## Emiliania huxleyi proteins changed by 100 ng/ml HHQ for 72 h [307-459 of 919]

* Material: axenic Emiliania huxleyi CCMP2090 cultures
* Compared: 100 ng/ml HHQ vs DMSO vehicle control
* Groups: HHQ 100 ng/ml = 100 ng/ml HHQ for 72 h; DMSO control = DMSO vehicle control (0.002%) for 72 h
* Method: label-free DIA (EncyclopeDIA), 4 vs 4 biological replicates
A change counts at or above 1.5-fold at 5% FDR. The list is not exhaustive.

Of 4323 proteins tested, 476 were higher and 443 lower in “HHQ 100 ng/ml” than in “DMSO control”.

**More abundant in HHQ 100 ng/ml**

| symbol | accession | protein | fold | q |
| --- | --- | --- | --- | --- |
| EMIHUDRAFT_456826 | R1F7D1 | DNA sliding clamp PCNA | 2.8-fold | 3e-06 |
| EMIHUDRAFT_220180 | R1D8J1 | Sulfotransferase domain-containing protein | 2.8-fold | 0.0006 |
| EMIHUDRAFT_60986 | R1E2L0 | Methyltransferase type 11 domain-containing protein | 2.8-fold | 0.001 |
| EMIHUDRAFT_426418 | R1DPB2 | Palmitoyl-protein thioesterase 1 | 2.8-fold | 5e-05 |
| EMIHUDRAFT_360281 | R1CPW4 | Long-chain specific acyl-CoA dehydrogenase | 2.8-fold | 3e-06 |
| EMIHUDRAFT_236524 | R1CVM1 | NADH:flavin oxidoreductase/NADH oxidase N-terminal domain-containing protein | 2.7-fold | 0.004 |
| ECH1 | R1DW88 | Probable enoyl-CoA hydratase, mitochondrial | 2.7-fold | 4e-06 |
| EMIHUDRAFT_207150 | R1CN97 | SET domain-containing protein | 2.7-fold | 0.0006 |
| EMIHUDRAFT_446353 | R1D1G0 | Sulfotransferase domain-containing protein | 2.7-fold | 0.01 |
| EMIHUDRAFT_113959 | R1D1W4 | Uncharacterized protein | 2.7-fold | 0.001 |
| EMIHUDRAFT_452495 | R1BMD1 | NAD(P)-binding domain-containing protein | 2.7-fold | 0.002 |
| EMIHUDRAFT_223878 | R1FZT9 | Uncharacterized protein | 2.7-fold | 0.002 |
| EMIHUDRAFT_457592 | R1CRN7 | homogentisate 1,2-dioxygenase | 2.7-fold | 0.0004 |
| EMIHUDRAFT_438290 | R1DIY9 | Uncharacterized protein | 2.7-fold | 3e-06 |
| EMIHUDRAFT_458192 | R1E6F3 | PNPLA domain-containing protein | 2.7-fold | 0.006 |
| EMIHUDRAFT_111887 | R1DCX9 | beta-ketoacyl-[acyl-carrier-protein] synthase I | 2.7-fold | 0.001 |
| EMIHUDRAFT_450456 | R1EWB6 | Vacuolar protein 8 | 2.7-fold | 0.008 |
| EMIHUDRAFT_449382 | R1DCS1 | Glutamate synthase | 2.7-fold | 0.0002 |
| EMIHUDRAFT_459240 | R1C1B8 | EF-hand domain-containing protein | 2.7-fold | 0.0006 |
| EMIHUDRAFT_445394 | R1C353 | Uncharacterized protein | 2.7-fold | 0.007 |
| EMIHUDRAFT_451041 | R1CCC2 | SMC hinge domain-containing protein | 2.6-fold | 7e-05 |
| EMIHUDRAFT_429472 | R1FDD9 | AMP-dependent synthetase/ligase domain-containing protein | 2.6-fold | 0.009 |
| EMIHUDRAFT_433122 | R1D399 | Translation initiation factor 3 N-terminal domain-containing protein | 2.6-fold | 0.002 |
| EMIHUDRAFT_415062 | R1F8P8 | Succinate dehydrogenase [ubiquinone] iron-sulfur subunit, mitochondrial | 2.6-fold | 2e-05 |
| EMIHUDRAFT_467437 | R1F876 | glutamate synthase (ferredoxin) | 2.6-fold | 4e-05 |
| EMIHUDRAFT_438359 | R1DB48 | Uncharacterized protein | 2.6-fold | 0.007 |
| EMIHUDRAFT_440893 | R1FQN2 | Uncharacterized protein | 2.6-fold | 6e-06 |
| EMIHUDRAFT_463730 | R1CGL0 | L-Rhamnonate dehydratase | 2.6-fold | 0.02 |
| EMIHUDRAFT_437026 | R1DSS1 | Uncharacterized protein | 2.6-fold | 1e-05 |
| EMIHUDRAFT_424835 | R1EEI4 | Lon protease homolog | 2.6-fold | 0.0004 |
| EMIHUDRAFT_444486 | R1CFX0 | Mitochondrial proton/calcium exchanger protein | 2.6-fold | 0.0004 |
| EMIHUDRAFT_434759 | R1EZN3 | Vacuolar import/degradation Vid27 C-terminal domain-containing protein | 2.6-fold | 0.0004 |
| EMIHUDRAFT_452324 | R1DLX9 | Uncharacterized protein | 2.5-fold | 4e-05 |
| EMIHUDRAFT_466319 | R1B2X9 | Fibronectin type III-like domain-containing protein | 2.5-fold | 0.001 |
| EMIHUDRAFT_470412 | R1DQ42 | ABC transporter domain-containing protein | 2.5-fold | 0.04 |
| EMIHUDRAFT_471310 | R1D043 | Tyrosinase copper-binding domain-containing protein | 2.5-fold | 3e-05 |
| EMIHUDRAFT_224173 | R1FSU3 | indole-3-glycerol-phosphate synthase | 2.5-fold | 0.0005 |
| EMIHUDRAFT_104185 | R1DDR1 | Probable beta-glucosidase G | 2.5-fold | 0.0006 |
| EMIHUDRAFT_416107 | R1DP44 | hydroxymethylglutaryl-CoA lyase | 2.5-fold | 7e-05 |
| EMIHUDRAFT_466578 | R1G2S2 | Myb-like domain-containing protein | 2.5-fold | 0.05 |
| EMIHUDRAFT_446287 | R1BIA4 | Antistasin-like domain-containing protein | 2.5-fold | 0.002 |
| EMIHUDRAFT_434421 | R1D714 | Uncharacterized protein | 2.5-fold | 0.0009 |
| EMIHUDRAFT_456642 | R1FAB1 | Uncharacterized protein | 2.5-fold | 0.002 |
| EMIHUDRAFT_102015 | R1CBE6 | RecF/RecN/SMC N-terminal domain-containing protein | 2.5-fold | 0.03 |
| EMIHUDRAFT_423339 | R1DMG8 | Uncharacterized protein | 2.5-fold | 0.005 |
| EMIHUDRAFT_455707 | R1FK77 | Lipoxygenase domain-containing protein | 2.4-fold | 0.03 |
| EMIHUDRAFT_437065 | R1DH98 | Uncharacterized protein | 2.4-fold | 0.005 |
| EMIHUDRAFT_452178 | R1DPC3 | Pro-apoptotic serine protease | 2.4-fold | 0.03 |
| EMIHUDRAFT_415047 | R1FTX7 | H(+)-exporting diphosphatase | 2.4-fold | 0.0004 |
| EMIHUDRAFT_450514 | R1EUN2 | succinate dehydrogenase | 2.4-fold | 2e-05 |
| EMIHUDRAFT_69125 | R1D133 | Ferredoxin | 2.4-fold | 0.04 |
| EMIHUDRAFT_362345 | R1FVN5 | Putative endo-1,3(4)-beta-glucanase | 2.4-fold | 0.02 |
| EMIHUDRAFT_448114 | R1BWL1 | Mitochondrial 4-aminobutyrate aminotransferase | 2.4-fold | 0.0009 |
| EMIHUDRAFT_439489 | R1DZL9 | Uncharacterized protein | 2.4-fold | 7e-05 |
| EHUX00137_LOCUS18511 | R1CYU7 | Uncharacterized protein | 2.4-fold | 0.0002 |
| EMIHUDRAFT_355706 | R1E3Y8 | Uncharacterized protein | 2.4-fold | 0.02 |
| EMIHUDRAFT_444845 | R1EFR0 | Cystatin domain-containing protein | 2.3-fold | 0.02 |
| EMIHUDRAFT_428286 | R1D0I7 | Glutathione peroxidase | 2.3-fold | 2e-05 |
| EMIHUDRAFT_97340 | R1D3R2 | Heterokaryon incompatibility domain-containing protein | 2.3-fold | 0.002 |
| EMIHUDRAFT_105406 | R1BKL9 | Alpha-galactosidase | 2.3-fold | 0.004 |
| EMIHUDRAFT_440664 | R1FJS4 | Dihydrolipoamide acetyltransferase | 2.3-fold | 5e-05 |
| EMIHUDRAFT_461052 | R1E3P5 | Amine oxidase domain-containing protein | 2.3-fold | 0.04 |
| EMIHUDRAFT_445358 | R1C3C6 | Uncharacterized protein | 2.3-fold | 0.03 |
| EMIHUDRAFT_420714 | R1E0U0 | Uncharacterized protein | 2.3-fold | 0.0007 |
| EMIHUDRAFT_434239 | R1DBA7 | VWFA domain-containing protein | 2.3-fold | 1e-05 |
| EMIHUDRAFT_463708 | R1EN37 | PDZ domain-containing protein | 2.3-fold | 4e-05 |
| EMIHUDRAFT_442456 | R1EVI9 | 3-hydroxyisobutyryl-coenzyme A hydrolase | 2.3-fold | 0.0001 |
| VPS31A | R1FJM7 | Vacuolar protein sorting protein 31A | 2.3-fold | 0.01 |
| EMIHUDRAFT_362303 | R1FDD0 | Peptidase A1 domain-containing protein | 2.3-fold | 3e-05 |
| EMIHUDRAFT_447420 | R1FRA0 | Plastid lipid-associated protein/fibrillin conserved domain-containing protein | 2.3-fold | 0.0004 |
| A0A0D3KTI5 | A0A0D3KTI5 | CobW/HypB/UreG nucleotide-binding domain-containing protein | 2.3-fold | 0.003 |
| CPS1 | R1EDI0 | Carbamoyl phosphate synthetase | 2.3-fold | 1e-05 |
| EMIHUDRAFT_437150 | R1DQL6 | Alcohol dehydrogenase 4 | 2.3-fold | 0.01 |
| EMIHUDRAFT_451227 | R1C963 | Uncharacterized protein | 2.2-fold | 0.01 |
| EMIHUDRAFT_62877 | R1DSQ7 | 2-dehydro-3-deoxy-phosphogluconate aldolase | 2.2-fold | 0.002 |
| EMIHUDRAFT_460773 | R1EQY0 | Uncharacterized protein | 2.2-fold | 4e-05 |
| EMIHUDRAFT_432610 | R1E1B6 | Uncharacterized protein | 2.2-fold | 2e-05 |

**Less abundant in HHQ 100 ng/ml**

| gene | protein id | name | fold | q |
| --- | --- | --- | --- | --- |
| EMIHUDRAFT_423073 | R1FZW9 | methionine synthase | 2.4-fold | 2e-05 |
| EMIHUDRAFT_122727 | R1FMV4 | Uncharacterized protein | 2.4-fold | 0.01 |
| EMIHUDRAFT_419045 | R1E6L1 | Choline dehydrogenase | 2.4-fold | 0.009 |
| EMIHUDRAFT_438506 | R1CZ95 | Glutathione S-transferase | 2.4-fold | 0.03 |
| EMIHUDRAFT_101892 | R1EC56 | Uncharacterized protein | 2.3-fold | 0.005 |
| EMIHUDRAFT_108180 | R1FZ48 | Saposin B-type domain-containing protein | 2.3-fold | 0.001 |
| EMIHUDRAFT_217232 | R1DCI7 | peptide-methionine (S)-S-oxide reductase | 2.3-fold | 0.01 |
| EMIHUDRAFT_362583 | R1DMV2 | Histone H2B | 2.3-fold | 4e-05 |
| EMIHUDRAFT_439701 | R1FN00 | Uncharacterized protein | 2.3-fold | 3e-06 |
| EMIHUDRAFT_358281 | R1DMC9 | Histone H2A | 2.3-fold | 0.002 |
| EMIHUDRAFT_437131 | R1DGE8 | NADH dehydrogenase [ubiquinone] 1 alpha subcomplex subunit 12 | 2.3-fold | 0.004 |
| Lhcf39_1 | R1CYU0 | Light harvesting protein | 2.3-fold | 0.0008 |
| EMIHUDRAFT_356164 | R1C2N6 | non-specific serine/threonine protein kinase | 2.3-fold | 5e-05 |
| EMIHUDRAFT_217561 | R1D1A1 | Thioesterase domain-containing protein | 2.3-fold | 0.02 |
| EMIHUDRAFT_434266 | R1DBE9 | Ubiquitin-like domain-containing protein | 2.3-fold | 0.0008 |
| EMIHUDRAFT_428828 | R1DYD8 | Myosin motor domain-containing protein | 2.3-fold | 0.01 |
| EMIHUDRAFT_44452 | R1E4Q6 | Mitochondrial carrier | 2.3-fold | 0.0003 |
| EMIHUDRAFT_372522 | R1D1R3 | Uncharacterized protein | 2.3-fold | 0.04 |
| EMIHUDRAFT_421885 | R1DQ59 | Light harvesting protein | 2.2-fold | 0.03 |
| EMIHUDRAFT_450988 | R1CCZ3 | RRM domain-containing protein | 2.2-fold | 0.02 |
| EMIHUDRAFT_439779 | R1G2A4 | Uncharacterized protein | 2.2-fold | 0.002 |
| EMIHUDRAFT_433012 | R1BCY8 | Uncharacterized protein | 2.2-fold | 0.005 |
| EMIHUDRAFT_235206 | R1F4D6 | Uncharacterized protein | 2.2-fold | 0.01 |
| EMIHUDRAFT_50610 | R1G2L1 | Large ribosomal subunit protein uL18 C-terminal eukaryotes domain-containing protein | 2.2-fold | 0.002 |
| EMIHUDRAFT_432834 | R1DF10 | Uncharacterized protein | 2.2-fold | 0.004 |
| EMIHUDRAFT_107327 | R1D468 | Uncharacterized protein | 2.2-fold | 0.0002 |
| EMIHUDRAFT_457557 | R1CR99 | Uncharacterized protein | 2.2-fold | 0.04 |
| EMIHUDRAFT_455950 | R1DBG0 | Glutaredoxin domain-containing protein | 2.2-fold | 0.0002 |
| EMIHUDRAFT_439762 | R1FWT0 | Uncharacterized protein | 2.2-fold | 0.002 |
| EMIHUDRAFT_94873 | R1FR79 | Uncharacterized protein | 2.2-fold | 0.0005 |
| EMIHUDRAFT_460804 | R1DVV6 | TOG domain-containing protein | 2.2-fold | 0.02 |
| EMIHUDRAFT_101420 | R1CI97 | DUF218 domain-containing protein | 2.2-fold | 0.01 |
| EMIHUDRAFT_461524 | R1BXT4 | DUF1279 domain-containing protein | 2.2-fold | 0.002 |
| A0A0D3KKM8 | A0A0D3KKM8 | Signal recognition particle receptor subunit alpha homolog | 2.2-fold | 0.008 |
| EMIHUDRAFT_366867 | R1CW01 | Uncharacterized protein | 2.1-fold | 0.004 |
| EMIHUDRAFT_111129 | R1DI91 | DUF6816 domain-containing protein | 2.1-fold | 0.002 |
| EMIHUDRAFT_60245 | R1CXH0 | 40S ribosomal protein S25 | 2.1-fold | 0.002 |
| EMIHUDRAFT_238347 | R1EP33 | Uncharacterized protein | 2.1-fold | 0.002 |
| EMIHUDRAFT_349606 | R1EJ25 | Histone H2A | 2.1-fold | 3e-05 |
| EMIHUDRAFT_450630 | R1CN27 | RRM domain-containing protein | 2.1-fold | 0.0002 |
| EMIHUDRAFT_107552 | R1B6W5 | PDZ domain-containing protein | 2.1-fold | 0.04 |
| EMIHUDRAFT_101628 | R1CDV0 | Flap endonuclease 1 | 2.1-fold | 0.007 |
| EMIHUDRAFT_216761 | R1DJU0 | DNA damage-binding protein CMR1 | 2.1-fold | 0.03 |
| EMIHUDRAFT_316252 | R1C8J6 | Small ribosomal subunit protein eS1 | 2.1-fold | 0.01 |
| EMIHUDRAFT_416466 | R1DP62 | Large ribosomal subunit protein eL22 | 2.1-fold | 0.001 |
| EMIHUDRAFT_453776 | R1B5K8 | Hemimethylated DNA-binding domain-containing protein | 2.1-fold | 0.02 |
| EMIHUDRAFT_457979 | R1EKT8 | PDZ domain-containing protein | 2.1-fold | 0.008 |
| EMIHUDRAFT_418314 | R1EX98 | Sugar phosphate transporter domain-containing protein | 2.1-fold | 5e-05 |
| EHUX00137_LOCUS33531 | R1EZC9 | STI1 domain-containing protein | 2.1-fold | 0.0005 |
| NAR3 | R1B4P7 | Putative formate/nitrite transporter | 2.1-fold | 0.001 |
| EMIHUDRAFT_465904 | R1CUS9 | Uncharacterized protein | 2.1-fold | 0.03 |
| EMIHUDRAFT_222117 | R1FZ85 | Uncharacterized protein | 2.1-fold | 0.04 |
| EMIHUDRAFT_454389 | R1DWH5 | Spt6 SH2 domain-containing protein | 2-fold | 0.02 |
| EMIHUDRAFT_200254 | R1DWZ5 | Uncharacterized protein | 2-fold | 0.01 |
| EMIHUDRAFT_231170 | R1F972 | RRM domain-containing protein | 2-fold | 0.003 |
| EHUX00137_LOCUS5930 | R1DRY3 | SCP domain-containing protein | 2-fold | 0.03 |
| EMIHUDRAFT_243741 | R1E6A7 | Uncharacterized protein | 2-fold | 0.001 |
| EMIHUDRAFT_441720 | R1FBM9 | Choline dehydrogenase | 2-fold | 6e-05 |
| EMIHUDRAFT_117236 | R1EKD3 | RRM domain-containing protein | 2-fold | 0.02 |
| EMIHUDRAFT_453665 | R1B7N6 | ABC transporter domain-containing protein | 2-fold | 0.0002 |
| EMIHUDRAFT_200137 | R1FKP4 | Bicarbonate transporter-like transmembrane domain-containing protein | 2-fold | 6e-05 |
| A0A0D3I0J9 | A0A0D3I0J9 | AMP-dependent synthetase/ligase domain-containing protein | 2-fold | 0.0006 |
| EMIHUDRAFT_417676 | R1FEU5 | KOW domain-containing protein | 2-fold | 0.0004 |
| EMIHUDRAFT_434648 | R1D1T8 | Large ribosomal subunit protein uL18 C-terminal eukaryotes domain-containing protein | 2-fold | 0.001 |
| EMIHUDRAFT_436031 | R1EGY0 | Delta CA | 2-fold | 0.0002 |
| EMIHUDRAFT_58086 | R1FPS7 | Large ribosomal subunit protein eL24-related N-terminal domain-containing protein | 2-fold | 0.001 |
| EMIHUDRAFT_438398 | R1BFR6 | Small ribosomal subunit protein eS1 | 2-fold | 0.0004 |
| EMIHUDRAFT_521952 | R1F1N7 | dolichyl-diphosphooligosaccharide--protein glycotransferase | 2-fold | 0.002 |
| EMIHUDRAFT_457279 | R1EJJ4 | Uncharacterized protein | 2-fold | 0.005 |
| EMIHUDRAFT_431920 | R1E3U3 | Glycine-rich protein | 2-fold | 0.004 |
| EMIHUDRAFT_441848 | R1B4U8 | MARVEL domain-containing protein | 1.9-fold | 0.003 |
| EMIHUDRAFT_59431 | R1FGI1 | Large ribosomal subunit protein uL23 N-terminal domain-containing protein | 1.9-fold | 0.007 |
| EMIHUDRAFT_202655 | R1DNT8 | Uncharacterized protein | 1.9-fold | 0.03 |
| EMIHUDRAFT_424494 | R1EAI8 | 50S ribosomal protein L32, chloroplastic | 1.9-fold | 0.0005 |
| A0A0D3KYQ4 | A0A0D3KYQ4 | Uncharacterized protein | 1.9-fold | 0.02 |
| EMIHUDRAFT_461107 | R1G8J0 | Fe2OG dioxygenase domain-containing protein | 1.9-fold | 0.03 |